**Metabolites in Duponchelia fovealis caterpillars surviving Beauveria bassiana strain Bov 2 versus mock-sprayed controls**

Beauveria bassiana is an insect-killing fungus whose spores attach to the cuticle, penetrate it and grow inside the body. Third-instar Duponchelia fovealis caterpillars were sprayed with spores of the Bov 2 strain or with the saline and Tween 80 carrier alone, and larvae still alive after seven days were frozen whole and profiled by gas chromatography-mass spectrometry. The comparison therefore concerns insects that resisted or escaped lethal infection.

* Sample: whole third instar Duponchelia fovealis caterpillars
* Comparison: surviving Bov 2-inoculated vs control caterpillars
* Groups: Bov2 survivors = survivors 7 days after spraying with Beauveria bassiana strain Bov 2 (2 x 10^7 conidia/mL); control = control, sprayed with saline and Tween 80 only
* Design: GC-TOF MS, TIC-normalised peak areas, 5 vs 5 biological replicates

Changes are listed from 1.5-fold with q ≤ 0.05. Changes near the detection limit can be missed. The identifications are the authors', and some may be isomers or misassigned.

Of 94 compounds compared, 3 were higher and 4 lower in “Bov2 survivors” than in “control”.

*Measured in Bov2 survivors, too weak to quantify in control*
Erythrotetrofuranose: 5/5 replicates; Glucopyranose phosphate: 4/5 replicates; Fructose phosphate: 4/5 replicates.

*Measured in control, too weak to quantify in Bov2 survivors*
Malonic acid: 5/5 replicates; 5-Methyluridine: 5/5 replicates; Cystathionine: 4/5 replicates; 1,2,3-Butanetriol: 5/5 replicates.

The few differences are detection calls, not graded changes: hexose phosphates such as fructose phosphate and glucopyranose phosphate were detected only in survivors, while cystathionine and 5-methyluridine were detected only in controls. Survivors are a selected subset of the exposed larvae, so differences may reflect who survived as well as the response to the fungus.